LOC100800911 (Caffeoyl-CoA O-methyltransferase), Glycine max

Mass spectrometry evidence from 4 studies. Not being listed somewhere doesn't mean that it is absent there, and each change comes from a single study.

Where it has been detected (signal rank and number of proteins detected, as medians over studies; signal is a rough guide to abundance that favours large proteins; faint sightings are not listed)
radicle — #380 of 3100 (1 study)
leaf — #610 of 7200 (1 study)
root — #1600 of 5500 (1 study)
alternative protein food — #1900 of 4300 (1 study)

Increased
flooding (2 days) vs non-flooded, in wild type — roots including hypocotyl of 4-day-old soybean seedlings, cultivar Enrei — 2.3-fold (n=3)
flooding (2 days) vs non-flooded, in mutant line — roots including hypocotyl of 4-day-old soybean seedlings, flooding-tolerant mutant line — 2.2-fold (n=3)